== At2g29320, Tropinone reductase homolog At2g29320, Arabidopsis thaliana ==

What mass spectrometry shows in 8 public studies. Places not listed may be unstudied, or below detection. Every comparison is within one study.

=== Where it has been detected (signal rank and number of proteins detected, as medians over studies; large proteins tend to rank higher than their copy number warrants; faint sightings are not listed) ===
• leaf: rank 1800 of 3200 (2 studies, 1600 to 1900)
• seedling: rank 3200 of 6200 (4 studies, 2300 to 4000)
• whole plant: rank 4600 of 7500 (2 studies, 2100 to 7000)